## Chaperone protein DnaJ (dnaJ), Zymomonas mobilis

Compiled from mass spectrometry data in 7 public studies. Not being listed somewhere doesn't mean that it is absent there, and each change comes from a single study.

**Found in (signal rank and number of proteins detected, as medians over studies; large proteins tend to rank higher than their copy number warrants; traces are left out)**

cultured cells [#550 of 1500 (7 studies, 390 to 660)]

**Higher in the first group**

0.6 M ethanol vs untreated minimal medium, in Zymomonas mobilis ZM4 cultures grown anaerobically: 1.6× (n=3)
0.8 M ethanol vs untreated minimal medium, in Zymomonas mobilis ZM4 cultures grown anaerobically: 1.6× (n=3)
0.1 M isobutanol vs untreated minimal medium, in Zymomonas mobilis ZM4 cultures grown anaerobically: 1.5× (n=4)
0.15 M isobutanol vs untreated minimal medium, in Zymomonas mobilis ZM4 cultures grown anaerobically: 1.5× (n=4)

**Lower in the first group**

cellobiose-adapted growth vs glucose growth, in cell pellets of Zymomonas mobilis ZM4 expressing Caulobacter crescentus glycosyl hydrolase GH3: 1.6× (n=3)
6 h vs first sample during ammonium-limited shift to N2 fixation, in anaerobic minimal-medium cultures of Zymomonas mobilis ZM4 grown on glucose: 1.7× (n=3)